## Cryptococcus neoformans CNAG_00984 (Glucose and ribitol dehydrogenase)

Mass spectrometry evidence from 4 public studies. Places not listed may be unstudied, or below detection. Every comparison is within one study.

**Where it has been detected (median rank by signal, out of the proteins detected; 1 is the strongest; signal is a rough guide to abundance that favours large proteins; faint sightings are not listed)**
  cultured cells	no. 250 of 2700 (3 studies, 77 to 370)

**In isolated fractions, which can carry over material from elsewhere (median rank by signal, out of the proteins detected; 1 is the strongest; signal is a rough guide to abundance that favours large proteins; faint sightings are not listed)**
  cultured cells, cytoplasm	no. 88 of 820 (1 study)

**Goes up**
  DMEM at 37°C and 5% CO2 vs YPD at 30°C, wild type, in Cryptococcus neoformans KN99 cells: 3.7x (n=4)